**Dmel\CG18585, Zinc carboxypeptidase A 1 in Drosophila melanogaster [Q9VLZ2]**

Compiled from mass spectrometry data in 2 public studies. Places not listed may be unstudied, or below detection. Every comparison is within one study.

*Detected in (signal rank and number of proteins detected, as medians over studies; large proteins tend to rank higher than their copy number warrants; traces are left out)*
- prepupa; no. 2700 of 6900 (1 study)

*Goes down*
- P. entomophila infection (6 h) vs uninfected — dissected guts of adult male Drosophila melanogaster — 3× (n=5)
- P. entomophila infection (16 h) vs uninfected — dissected guts of adult male Drosophila melanogaster — 5.6× (n=5)
- P. entomophila infection (16 h) vs uninfected — dissected guts of adult female Drosophila melanogaster — 9.3× (n=5)